# Helicobacter pylori rplN, Large ribosomal subunit protein uL14

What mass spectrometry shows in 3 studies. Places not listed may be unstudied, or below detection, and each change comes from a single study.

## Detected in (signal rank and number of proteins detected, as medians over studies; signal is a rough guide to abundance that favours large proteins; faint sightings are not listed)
cultured cells | no. 100 of 1100 (3 studies, 99 to 410)

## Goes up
shaving supernatant of live Helicobacter pylori strain J99 cells; trypsin shaving vs no trypsin, 10 min, unfixed cells: 4.3× (n=4)
shaving supernatant of live Helicobacter pylori strain J99 cells; trypsin shaving vs no trypsin, 20 min, unfixed cells: 4.4× (n=4)
shaving supernatant of live Helicobacter pylori strain J99 cells; trypsin shaving vs no trypsin, 10 min, PFA-fixed cells: 1.8× (n=4)